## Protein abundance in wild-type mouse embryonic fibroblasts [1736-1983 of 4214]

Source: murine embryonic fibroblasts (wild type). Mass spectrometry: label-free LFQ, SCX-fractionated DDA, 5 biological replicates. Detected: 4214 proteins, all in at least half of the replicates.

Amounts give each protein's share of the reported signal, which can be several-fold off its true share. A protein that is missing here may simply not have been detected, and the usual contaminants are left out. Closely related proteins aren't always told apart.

- Ncln (BOS complex subunit NCLN); 62 ppm
- Cnpy3 (Protein canopy homolog 3); 62 ppm
- Erlin2 (Erlin-2); 62 ppm
- Pld3 (5'-3' exonuclease PLD3); 62 ppm
- RtcA (RNA 3'-terminal phosphate cyclase); 62 ppm
- Nup62 (Nuclear pore glycoprotein p62); 62 ppm
- Usp9x (Ubiquitin carboxyl-terminal hydrolase 9X); 62 ppm
- Nek7 (Serine/threonine-protein kinase Nek7); 62 ppm
- Hmgcl (Hydroxymethylglutaryl-CoA lyase, mitochondrial); 62 ppm
- Pmpca (Mitochondrial-processing peptidase subunit alpha); 61 ppm
- Arf6 (ADP-ribosylation factor 6); 61 ppm
- Arl8b (ADP-ribosylation factor-like protein 8B); 61 ppm
- Csnk1a1 (Casein kinase I isoform alpha); 61 ppm
- Ifitm2 (Interferon-induced transmembrane protein 2); 61 ppm
- Top2b (DNA topoisomerase 2-beta); 61 ppm
- Sh3pxd2b (SH3 and PX domain-containing protein 2B); 61 ppm
- Camk1 (Calcium/calmodulin-dependent protein kinase type 1); 61 ppm
- Emc7 (Endoplasmic reticulum membrane protein complex subunit 7); 61 ppm
- Lsp1 (Lymphocyte-specific protein 1); 61 ppm
- Tcof1 (Treacle protein); 61 ppm
- Commd2 (COMM domain-containing protein 2); 61 ppm
- Tm9sf2 (Transmembrane 9 superfamily member 2); 61 ppm
- Ecpas (Proteasome adapter and scaffold protein ECM29); 61 ppm
- Casp8 (Caspase-8); 61 ppm
- Eif2b2 (Translation initiation factor eIF2B subunit beta); 61 ppm
- Npepl1 (Probable aminopeptidase NPEPL1); 61 ppm
- Pak1 (Serine/threonine-protein kinase PAK 1); 61 ppm
- Akt1 (RAC-alpha serine/threonine-protein kinase); 61 ppm
- Dapk3 (Death-associated protein kinase 3); 61 ppm
- Ppig (Peptidyl-prolyl cis-trans isomerase G); 61 ppm
- Man2b1 (Lysosomal alpha-mannosidase); 60 ppm
- Hnrnph2 (Heterogeneous nuclear ribonucleoprotein H2); 60 ppm
- Ano10 (Anoctamin-10); 60 ppm
- Q8C3W1 (Uncharacterized protein C1orf198 homolog); 60 ppm
- Ap2s1 (AP-2 complex subunit sigma); 60 ppm
- Atad3a (ATPase family AAA domain-containing protein 3A); 60 ppm
- Cdk4 (Cyclin-dependent kinase 4); 60 ppm
- Gnpda1 (Glucosamine-6-phosphate deaminase 1); 60 ppm
- Bag6 (Large proline-rich protein BAG6); 60 ppm
- Galk2 (N-acetylgalactosamine kinase); 60 ppm
- Gsr (Glutathione reductase, mitochondrial); 60 ppm
- Serpinb9 (Leukocyte elastase inhibitor); 60 ppm
- Akt1s1 (Proline-rich AKT1 substrate 1); 60 ppm
- Pnn (Pinin); 60 ppm
- Thyn1 (Thymocyte nuclear protein 1); 60 ppm
- Mtarc2 (Mitochondrial amidoxime reducing component 2); 60 ppm
- Snap23 (Synaptosomal-associated protein 23); 60 ppm
- Cuta (Protein CutA); 60 ppm
- Nampt (Nicotinamide phosphoribosyltransferase); 60 ppm
- Rrm1 (Ribonucleoside-diphosphate reductase large subunit); 60 ppm
- Creld2 (Protein disulfide isomerase Creld2); 60 ppm
- Bclaf1 (Bcl-2-associated transcription factor 1); 60 ppm
- Plscr3 (Phospholipid scramblase 3); 60 ppm
- Fam3c (Protein FAM3C); 60 ppm
- Pofut2 (GDP-fucose protein O-fucosyltransferase 2); 59 ppm
- Snap47 (Synaptosomal-associated protein 47); 59 ppm
- Mri1 (Methylthioribose-1-phosphate isomerase); 59 ppm
- Stub1 (E3 ubiquitin-protein ligase CHIP); 59 ppm
- Apeh (Acylamino-acid-releasing enzyme); 59 ppm
- Dkc1 (H/ACA ribonucleoprotein complex subunit DKC1); 59 ppm
- Lamtor2 (Ragulator complex protein LAMTOR2); 59 ppm
- Fam162a (Protein FAM162A); 59 ppm
- Uchl3/Uchl4 (Ubiquitin carboxyl-terminal hydrolase isozyme L3); 59 ppm
- Creld1 (Protein disulfide isomerase Creld1); 59 ppm, detected in 4 of 5
- Ripk1 (Receptor-interacting serine/threonine-protein kinase 1); 59 ppm
- Sf3b4 (Splicing factor 3B subunit 4); 59 ppm
- Lsm12 (Protein LSM12); 59 ppm
- Gltp (Glycolipid transfer protein); 59 ppm
- Tbc1d13 (TBC1 domain family member 13); 59 ppm
- Acin1 (Apoptotic chromatin condensation inducer in the nucleus); 59 ppm
- Mthfd1l (Monofunctional C1-tetrahydrofolate synthase, mitochondrial); 59 ppm
- Hibadh (3-hydroxyisobutyrate dehydrogenase, mitochondrial); 59 ppm
- Mcm2 (DNA replication licensing factor MCM2); 58 ppm
- Atp2b1 (Plasma membrane calcium-transporting ATPase 1); 58 ppm
- Cask (Peripheral plasma membrane protein CASK); 58 ppm
- Ppt1 (Palmitoyl-protein thioesterase 1); 58 ppm
- Fndc3b (Fibronectin type III domain-containing protein 3B); 58 ppm
- Wbp2 (WW domain-binding protein 2); 58 ppm
- Pon2 (Serum paraoxonase/arylesterase 2); 58 ppm
- Tulp3 (Tubby-related protein 3); 58 ppm
- Stoml2 (Stomatin-like protein 2, mitochondrial); 58 ppm
- Stxbp1 (Syntaxin-binding protein 1); 58 ppm
- Nolc1 (Nucleolar and coiled-body phosphoprotein 1); 58 ppm
- Mat2b (Methionine adenosyltransferase 2 subunit beta); 58 ppm
- Myo1e (Unconventional myosin-Ie); 58 ppm
- Chchd3 (MICOS complex subunit Mic19); 58 ppm
- Lypla2 (Acyl-protein thioesterase 2); 58 ppm
- Nup205 (Nucleoporin 205); 57 ppm
- Galnt17 (Polypeptide N-acetylgalactosaminyltransferase 17); 57 ppm
- Lipa (Lysosomal acid lipase/cholesteryl ester hydrolase); 57 ppm
- Mcm4 (DNA replication licensing factor MCM4); 57 ppm
- Cdh11 (Cadherin-11); 57 ppm
- Acad8 (Isobutyryl-CoA dehydrogenase, mitochondrial); 57 ppm
- Rflnb (Refilin-B); 57 ppm
- Spag9 (C-Jun-amino-terminal kinase-interacting protein 4); 57 ppm
- Sec61a1 (Protein transport protein Sec61 subunit alpha isoform 1); 57 ppm
- Crmp1 (Dihydropyrimidinase-related protein 1); 57 ppm
- Mob4 (MOB-like protein phocein); 57 ppm
- Chmp2b (Charged multivesicular body protein 2b); 57 ppm
- Smarcc2 (SWI/SNF complex subunit SMARCC2); 57 ppm
- Bles03 (UPF0696 protein C11orf68 homolog); 57 ppm
- Aspn (Asporin); 56 ppm, detected in 4 of 5
- Samm50 (Sorting and assembly machinery component 50 homolog); 56 ppm
- Myo9a (Unconventional myosin-IXa); 56 ppm
- Prpf31 (U4/U6 small nuclear ribonucleoprotein Prp31); 56 ppm
- Hectd1 (E3 ubiquitin-protein ligase HECTD1); 56 ppm
- Akr7a2 (Aflatoxin B1 aldehyde reductase member 2); 56 ppm
- Tsnax (Translin-associated protein X); 56 ppm
- Wipf1 (WAS/WASL-interacting protein family member 1); 56 ppm
- Nqo2 (Ribosyldihydronicotinamide dehydrogenase [quinone]); 56 ppm
- Nmral1 (NmrA-like family domain-containing protein 1); 56 ppm
- Nup133 (Nuclear pore complex protein Nup133); 56 ppm
- Rac2 (Ras-related C3 botulinum toxin substrate 2); 56 ppm, detected in 4 of 5
- Lsm3 (U6 snRNA-associated Sm-like protein LSm3); 56 ppm
- P3h4 (Endoplasmic reticulum protein SC65); 56 ppm
- Metap2 (Methionine aminopeptidase 2); 56 ppm
- Luc7l3 (Luc7-like protein 3); 55 ppm
- Abhd12 (Lysophosphatidylserine lipase ABHD12); 55 ppm
- Cth (Cystathionine gamma-lyase); 55 ppm
- Ubl4a (Ubiquitin-like protein 4A); 55 ppm
- Ythdf2 (YTH domain-containing family protein 2); 55 ppm
- Fam98a (Protein FAM98A); 55 ppm
- Ythdf3 (YTH domain-containing family protein 3); 55 ppm
- Gpx4 (Phospholipid hydroperoxide glutathione peroxidase GPX4); 55 ppm
- Ube2z (Ubiquitin-conjugating enzyme E2 Z); 55 ppm
- Ctsc (Dipeptidyl peptidase 1); 55 ppm
- Dut (Deoxyuridine 5'-triphosphate nucleotidohydrolase); 55 ppm
- Rab31 (Ras-related protein Rab-31); 55 ppm
- Necap2 (Adaptin ear-binding coat-associated protein 2); 55 ppm
- Supt5h (Transcription elongation factor SPT5); 55 ppm
- Ubr4 (E3 ubiquitin-protein ligase UBR4); 55 ppm
- Twf2 (Twinfilin-2); 55 ppm
- Rwdd1 (RWD domain-containing protein 1); 55 ppm
- Rbm17 (Splicing factor 45); 55 ppm
- Dynlt1 (Dynein light chain Tctex-type 1); 55 ppm
- Col6a2 (Collagen alpha-2(VI) chain); 55 ppm
- Ptcd3 (Small ribosomal subunit protein mS39); 55 ppm
- Mcu (Calcium uniporter protein, mitochondrial); 55 ppm
- Wls (Protein wntless homolog); 54 ppm
- Sltm (SAFB-like transcription modulator); 54 ppm
- Akap9 (A-kinase anchor protein 9); 54 ppm
- Pbdc1 (Protein PBDC1); 54 ppm
- Sart3 (Spliceosome associated factor 3, U4/U6 recycling protein); 54 ppm
- Rbx1 (E3 ubiquitin-protein ligase RBX1); 54 ppm
- Cdc5l (Cell division cycle 5-like protein); 54 ppm
- Grcc10 (Protein C10); 54 ppm
- Acp2 (Lysosomal acid phosphatase); 54 ppm
- Papss1 (Bifunctional 3'-phosphoadenosine 5'-phosphosulfate synthase 1); 54 ppm
- Usp47 (Ubiquitin carboxyl-terminal hydrolase 47); 54 ppm
- Cab39 (Calcium-binding protein 39); 54 ppm
- Plcd1 (1-phosphatidylinositol 4,5-bisphosphate phosphodiesterase delta-1); 54 ppm
- Ndufa5 (NADH dehydrogenase [ubiquinone] 1 alpha subcomplex subunit 5); 54 ppm
- Slc12a4 (Solute carrier family 12 member 4); 54 ppm
- Ephb2 (Ephrin type-B receptor 2); 54 ppm
- Nop10 (H/ACA ribonucleoprotein complex subunit 3); 54 ppm
- Dcakd (Dephospho-CoA kinase domain-containing protein); 54 ppm
- Rragc/Rragd (Ras-related GTP-binding protein C); 54 ppm
- Erc1 (ELKS/Rab6-interacting/CAST family member 1); 53 ppm
- Apip (Methylthioribulose-1-phosphate dehydratase); 53 ppm
- Timm50 (Mitochondrial import inner membrane translocase subunit TIM50); 53 ppm
- Rab3gap1 (Rab3 GTPase-activating protein catalytic subunit); 53 ppm
- Itgb2 (Integrin beta-2); 53 ppm
- Hsd17b11 (Estradiol 17-beta-dehydrogenase 11); 53 ppm
- Papss2 (Bifunctional 3'-phosphoadenosine 5'-phosphosulfate synthase 2); 53 ppm
- Pgp (Glycerol-3-phosphate phosphatase); 53 ppm
- Atp6v1d (V-type proton ATPase subunit D); 53 ppm
- Fkbp8 (Peptidyl-prolyl cis-trans isomerase FKBP8); 53 ppm
- Nck1 (SH2/SH3 adapter protein Nck1); 53 ppm
- Alg5 (Dolichyl-phosphate beta-glucosyltransferase); 53 ppm
- Uqcrh (Cytochrome b-c1 complex subunit 6, mitochondrial); 53 ppm
- Ccar1 (Cell division cycle and apoptosis regulator protein 1); 53 ppm
- Ampd2 (AMP deaminase 2); 53 ppm
- Prrx1 (Paired mesoderm homeobox protein 1); 53 ppm
- Smarca5 (SWI/SNF-related matrix-associated actin-dependent regulator of chromatin subfamily A member 5); 53 ppm
- Map4k5 (Mitogen-activated protein kinase kinase kinase kinase 5); 53 ppm
- Supt16h (FACT complex subunit SPT16); 53 ppm
- Prpsap1 (Phosphoribosyl pyrophosphate synthase-associated protein 1); 52 ppm
- Flot1 (Flotillin-1); 52 ppm
- Dhx36 (ATP-dependent DNA/RNA helicase DHX36); 52 ppm
- Kdsr (3-ketodihydrosphingosine reductase); 52 ppm
- Tmem214 (Transmembrane protein 214); 52 ppm
- Ankfy1 (Rabankyrin-5); 52 ppm
- Plrg1 (Pleiotropic regulator 1); 52 ppm
- Rap2c (Ras-related protein Rap-2c); 52 ppm
- Npm3 (Nucleoplasmin-3); 52 ppm
- Wdr18 (WD repeat-containing protein 18); 52 ppm
- Tmlhe (Trimethyllysine dioxygenase, mitochondrial); 52 ppm
- Stam2 (Signal transducing adapter molecule 2); 52 ppm
- Ddi2 (Protein DDI1 homolog 2); 52 ppm
- Chtop (Chromatin target of PRMT1 protein); 52 ppm
- Casp3 (Caspase-3); 52 ppm
- Uba7 (Ubiquitin-like modifier-activating enzyme 7); 52 ppm, detected in 4 of 5
- Sec24a (Protein transport protein Sec24A); 52 ppm
- Nbea (Neurobeachin); 52 ppm
- Cyc1 (Cytochrome c1, heme protein, mitochondrial); 52 ppm
- Mrto4 (mRNA turnover protein 4 homolog); 52 ppm
- Cfdp1 (Craniofacial development protein 1); 52 ppm
- Cacna2d1 (Voltage-dependent calcium channel subunit alpha-2/delta-1); 52 ppm
- Pla2g15 (Lysosomal phospholipase A and acyltransferase); 52 ppm
- Ank2 (Ankyrin-2); 52 ppm
- Cops7a (COP9 signalosome complex subunit 7a); 52 ppm
- Metap1 (Methionine aminopeptidase 1); 52 ppm
- Son (Protein SON); 52 ppm
- Arpc1a (Actin-related protein 2/3 complex subunit 1A); 52 ppm
- Sorbs3 (Vinexin); 51 ppm
- Erlec1 (Endoplasmic reticulum lectin 1); 51 ppm
- Trip12 (E3 ubiquitin-protein ligase TRIP12); 51 ppm
- Atp6v0a1 (V-type proton ATPase 116 kDa subunit a 1); 51 ppm
- Gtpbp4 (GTP-binding protein 4); 51 ppm
- Ppm1g (Protein phosphatase 1G); 51 ppm
- Gla (Alpha-galactosidase A); 51 ppm
- Trappc3 (Trafficking protein particle complex subunit 3); 51 ppm
- Fxr2 (FMR1 autosomal homolog 2); 51 ppm
- Mapkapk2 (MAP kinase-activated protein kinase 2); 51 ppm
- Arhgef1 (Rho guanine nucleotide exchange factor 1); 51 ppm
- Vamp8 (Vesicle-associated membrane protein 8); 51 ppm
- Mapk14 (Mitogen-activated protein kinase 14); 51 ppm
- Golgb1 (Golgin B1); 51 ppm
- Ccdc93 (Coiled-coil domain-containing protein 93); 51 ppm
- Mpi (Mannose-6-phosphate isomerase); 51 ppm
- Rbms3 (RNA-binding motif, single-stranded-interacting protein 3); 51 ppm
- Mcm5 (DNA replication licensing factor MCM5); 51 ppm
- Carm1 (Histone-arginine methyltransferase CARM1); 51 ppm
- Skic2 (Superkiller complex protein 2); 50 ppm
- Ndufb5 (NADH dehydrogenase [ubiquinone] 1 beta subcomplex subunit 5, mitochondrial); 50 ppm
- Poldip3 (Polymerase delta-interacting protein 3); 50 ppm
- Rab5b (Ras-related protein Rab-5B); 50 ppm, detected in 4 of 5
- Lrrc47 (Leucine-rich repeat-containing protein 47); 50 ppm
- Tbl1x (F-box-like/WD repeat-containing protein TBL1X); 50 ppm
- Tcerg1 (Transcription elongation regulator 1); 50 ppm
- Ncstn (Nicastrin); 50 ppm
- Poglut1 (Protein O-glucosyltransferase 1); 50 ppm
- Tial1 (Nucleolysin TIAR); 50 ppm
- Ptk2b (Protein-tyrosine kinase 2-beta); 50 ppm
- Eps15l1 (Epidermal growth factor receptor substrate 15-like 1); 50 ppm
- Blvrb (Flavin reductase (NADPH)); 50 ppm
- Palm (Paralemmin-1); 50 ppm
- Ubap2 (Ubiquitin-associated protein 2); 50 ppm
- Hspg2 (Basement membrane-specific heparan sulfate proteoglycan core protein); 50 ppm
- Ogt (UDP-N-acetylglucosamine--peptide N-acetylglucosaminyltransferase 110 kDa subunit); 50 ppm
- Wdr12 (Ribosome biogenesis protein WDR12); 50 ppm
- Fen1 (Flap endonuclease 1); 50 ppm
- Gbf1 (Golgi-specific brefeldin A-resistance guanine nucleotide exchange factor 1); 50 ppm
- Poglut3 (Protein O-glucosyltransferase 3); 50 ppm
- Npr3 (Atrial natriuretic peptide receptor 3); 50 ppm, detected in 3 of 5
- B3glct (Beta-1,3-glucosyltransferase); 50 ppm
- Gtf2i (General transcription factor II-I); 50 ppm
- Agps (Alkyldihydroxyacetonephosphate synthase, peroxisomal); 50 ppm